== TPM2, Tropomyosin 2, Macaca mulatta ==

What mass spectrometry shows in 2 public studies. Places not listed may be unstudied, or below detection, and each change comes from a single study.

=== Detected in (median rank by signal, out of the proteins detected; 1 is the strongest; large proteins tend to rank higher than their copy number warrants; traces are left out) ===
* cecum	#15 of 6500 (1 study)
* skeletal muscle	#10 of 2000 (1 study)
* aortic arch	#19 of 4800 (1 study)
* duodenum	#25 of 5900 (1 study)
* uterus	#23 of 4800 (1 study)
* femoral vein	#20 of 3300 (1 study)
* stomach	#33 of 6600 (1 study)
* carotid artery	#31 of 4500 (1 study)
* skin of back	#34 of 5300 (1 study)
* ileocecum	#36 of 5300 (1 study)
* fallopian tube	#41 of 6400 (1 study)
* femoral artery	#31 of 3500 (1 study)
* facial skin	#70 of 3400 (1 study)
* ovary	#190 of 4400 (1 study)
* adrenal gland	#310 of 7100 (1 study)
* thyroid gland	#340 of 5000 (1 study)
* lung	#510 of 6200 (1 study)
* heart	#430 of 3300 (1 study)
* spleen	#710 of 6400 (1 study)
* supramarginal gyrus	#900 of 6200 (1 study)
* pituitary gland	#1100 of 7200 (1 study)
* thymus	#1200 of 6800 (1 study)
* pancreas	#1100 of 5300 (1 study)
* hippocampus	#1200 of 5800 (1 study)
* kidney	#1700 of 5900 (1 study)
* liver	#2300 of 4900 (1 study)
* hypothalamus	#2600 of 6100 (1 study)
* frontal pole	#3100 of 6000 (1 study)
* superior temporal gyrus	#3100 of 6000 (1 study)

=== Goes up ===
* gestation day 110 vs day 85 — albumin-depleted amniotic fluid from pregnant rhesus macaques — 2.7× (n=7)
* gestation day 135 vs day 85 — albumin-depleted amniotic fluid from pregnant rhesus macaques — 2.3× (n=7)